**Drosophila melanogaster Msp300 – Muscle-specific protein 300 kDa [M9MRD1]**

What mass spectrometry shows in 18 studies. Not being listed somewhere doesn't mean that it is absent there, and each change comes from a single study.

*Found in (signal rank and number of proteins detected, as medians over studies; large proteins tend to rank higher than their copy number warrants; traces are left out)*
- trachea | #9 of 700 (1 study)
- flight muscle | #100 of 2200 (1 study)
- midgut | #150 of 1900 (2 studies, 100 to 200)
- larva | #340 of 5100 (2 studies, 300 to 380)
- prepupa | #420 of 6900 (1 study)
- testis | #400 of 5700 (1 study)
- S2R+ cells | #370 of 4200 (1 study)
- head | #760 of 5300 (3 studies, 140 to 1000)
- whole body | #680 of 4300 (2 studies, 570 to 790)

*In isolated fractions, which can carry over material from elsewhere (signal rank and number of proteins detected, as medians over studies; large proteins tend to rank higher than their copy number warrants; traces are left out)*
- S2 cells, lipid droplets | #440 of 4100 (1 study)
- Kc167 cells, nucleus | #820 of 3600 (1 study)

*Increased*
- indirect flight muscles of adult Drosophila melanogaster | salm knockdown vs wild type | 4.4× (n=2)

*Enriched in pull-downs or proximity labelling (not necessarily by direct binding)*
- NeutrAvidin pull-downs of biotinylated proteins from fat body of Drosophila melanogaster larvae 0 h after wing imaginal disc ablation | cytosolic V5-TurboID vs lacZ without TurboID | 12× (n=3)
- NeutrAvidin pull-downs of biotinylated proteins from fat body of non-ablated Drosophila melanogaster larvae, sampled at the 0 h time point | cytosolic V5-TurboID vs lacZ without TurboID | 23× (n=3)
- co-immunoprecipitates from Drosophila melanogaster tissue | Sickie co-immunoprecipitation vs mCherry control | quantified only in Sickie pull-down (n=3)
- nuclear extracts of Drosophila S2 cells | hangover-GFP anti-GFP IP vs untagged control anti-GFP IP | 3× (n=3)
- anti-HA pull-downs from wing imaginal discs of third-instar Drosophila melanogaster larvae | SmD3::HA pull-down vs no-tag control | 9.6× (n=4)

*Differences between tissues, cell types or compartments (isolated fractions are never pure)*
- Drosophila melanogaster | jump muscle vs flight muscle | 1.6× higher (n=2)